== Aminoglycoside phosphotransferase (PP_2791), Pseudomonas putida ==

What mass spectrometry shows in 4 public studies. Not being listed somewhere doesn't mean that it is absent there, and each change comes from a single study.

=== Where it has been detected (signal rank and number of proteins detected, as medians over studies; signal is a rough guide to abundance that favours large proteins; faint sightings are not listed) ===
- cultured cells  no. 1300 of 1900 (3 studies, 610 to 2200)

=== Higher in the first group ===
- 24 h vs 8 h in deepwell plates — Pseudomonas putida KT2440 engineered strain 2595 — quantified only in deepwell 24 h (n=3)
- CRISPRi of PP_0812, PP_0815 vs control strain — Pseudomonas putida KT2440 isoprenol-producing CRISPRi strains — 3.2x (n=3)
- CRISPRi of PP_0812, PP_1769 vs control strain — Pseudomonas putida KT2440 isoprenol-producing CRISPRi strains — 2.7x (n=3)
- CRISPRi of PP_0812, PP_4189 vs control strain — Pseudomonas putida KT2440 isoprenol-producing CRISPRi strains — 2.5x (n=3)
- CRISPRi of PP_0813, PP_0815, PP_1317 vs control strain — Pseudomonas putida KT2440 isoprenol-producing CRISPRi strains — 2.6x (n=3)
- CRISPRi PP_0368+PP_0437 vs control strain — Pseudomonas putida KT2440 CRISPRi strains engineered for isoprenol production — 2.5x (n=3)
- CRISPRi PP_0368+PP_0528+PP_0812 vs control strain — Pseudomonas putida KT2440 CRISPRi strains engineered for isoprenol production — 2.1x (n=3)
- CRISPRi PP_0368+PP_0751+PP_0812+PP_0815 vs control strain — Pseudomonas putida KT2440 CRISPRi strains engineered for isoprenol production — 3.6x (n=3)
- CRISPRi PP_0368+PP_0751+PP_0812 vs control strain — Pseudomonas putida KT2440 CRISPRi strains engineered for isoprenol production — 2.9x (n=3); this study has 12 more such comparisons
- CRISPRi array targeting PP_0368, PP_0528, PP_0751, PP_0815 vs control strain — Pseudomonas putida KT2440 engineered strains for isoprenol production — 9.9x (n=3)

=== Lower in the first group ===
- fleQ deletion vs parent strain — engineered Pseudomonas putida KT2440 strain 2162 cells — 1.9x (n=4)
- gacA deletion vs parent strain — engineered Pseudomonas putida KT2440 strain 2162 cells — 1.8x (n=4)
- 0.5 uM PQQ vs DMSO, start-phase culture — Pseudomonas putida KT2440 cells — 8x (n=4)
- 50 uM PQQ vs DMSO, start-phase culture — Pseudomonas putida KT2440 cells — 8.8x (n=4)